Mus musculus Ppcdc, Phosphopantothenoylcysteine decarboxylase

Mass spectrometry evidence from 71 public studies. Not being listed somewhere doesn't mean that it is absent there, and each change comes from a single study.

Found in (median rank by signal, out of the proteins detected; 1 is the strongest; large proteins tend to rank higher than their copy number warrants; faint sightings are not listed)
C2C12 myotubes	rank 1600 of 3600 (1 study)
epididymal white adipose tissue	rank 3300 of 6700 (2 studies, 2900 to 3700)
heart	rank 3200 of 5700 (4 studies, 2200 to 4000)
retina	rank 3700 of 7700 (1 study)
left ventricle	rank 3100 of 5000 (2 studies, 2800 to 3300)
hippocampus	rank 3400 of 5900 (2 studies, 3300 to 3400)
kidney tubules	rank 3500 of 6600 (1 study)
hypothalamus	rank 3700 of 7100 (2 studies, 3100 to 4300)
cortex	rank 3600 of 6700 (1 study)
kidney	rank 3500 of 6300 (10 studies, middle half 3000 to 4200)
liver	rank 3700 of 6300 (18 studies, middle half 2900 to 4400)
subcutaneous white adipose tissue	rank 3900 of 6900 (2 studies, 3700 to 4100)
spinal cord	rank 4000 of 6900 (1 study)
pancreatic islets	rank 4100 of 7200 (2 studies, 3100 to 5000)
gonadal white adipocytes	rank 4300 of 7600 (1 study)
brain	rank 4100 of 6700 (6 studies, 2700 to 5500)
astrocytes	rank 4000 of 6200 (1 study)
cerebral cortex	rank 4300 of 7000 (2 studies, 3900 to 4800)
colon	rank 5100 of 9400 (2 studies, 5000 to 5100)
jejunum	rank 4600 of 7600 (2 studies, 3300 to 6000)
thalamus	rank 5000 of 8800 (1 study)
lung	rank 4800 of 8200 (4 studies, 3000 to 5400)
peritoneal macrophages	rank 4400 of 6800 (1 study)
stomach	rank 4700 of 7700 (1 study)
glomeruli	rank 5400 of 9700 (1 study)
fibroblasts	rank 5200 of 7900 (1 study)
intestine	rank 5300 of 8000 (1 study)
thymus	rank 5300 of 8000 (1 study)
spleen	rank 5500 of 8500 (4 studies, 5300 to 6200)
embryonic fibroblasts	rank 5900 of 8800 (1 study)
primary neurons	rank 6400 of 9200 (1 study)

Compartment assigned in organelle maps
cytoplasm	liver

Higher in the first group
anti-CD40 (40 h) vs naive — B cells purified from lymph nodes of adult C57BL/6 mice — quantified only in CD40 (n=3)
sorafenib vs DMSO — C2C12 mouse myotubes — 3.1-fold (n=3)
50 nM rapamycin (40 h) vs DMSO in Ctu1 knockout cells — mouse EPP2 pancreatic cancer cells with doxycycline-induced Cas9 — 1.8-fold (n=5)
heterozygous Chchd10 mutant knock-in vs wild type — heart tissue of mice — 1.5-fold (n=4)
high-fat diet-induced obesity vs chow-fed control — inguinal white adipose tissue of adult male C57BL/6J mice — 1.9-fold (n=5)
4 weeks vs 1 week of age — kidney of C57BL/6J mice — 2.5-fold (n=10)
hepatocyte-specific Atg7 knockout vs control — cytoplasmic fraction of livers from 3-month-old C57BL/6 mice — 3.2-fold
Ndufs4 knockout vs non-targeting control — allograft tumors of mouse melanoma cells grown in C57BL/6 mice — 1.6-fold (n=4)
BB94 vs DMSO — conditioned medium of cultured pancreatic cancer cells derived from KPCP mouse tumors — quantified only in BB94 (n=3)
4 weeks vs 1 week of age — spleen of C57BL/6J mice — 1.6-fold (n=10)

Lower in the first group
TLR9 ligand added vs none, in wild-type B cells stimulated with anti-IgM and anti-CD40 — splenic CD23+ B cells from mice, purified and stimulated in vitro — 1.6-fold (n=4)
TLR9 ligand added vs none, in Rock1 knockout B cells stimulated with anti-IgM and anti-CD40 — splenic CD23+ B cells from mice, purified and stimulated in vitro — 1.5-fold (n=4)
wild-type Citrobacter rodentium infection vs uninfected — intestinal epithelial cells isolated from the colon of mice — 2-fold (n=2)
liver-specific Lonp1 knockout vs wild type — liver of mice — 1.5-fold (n=3)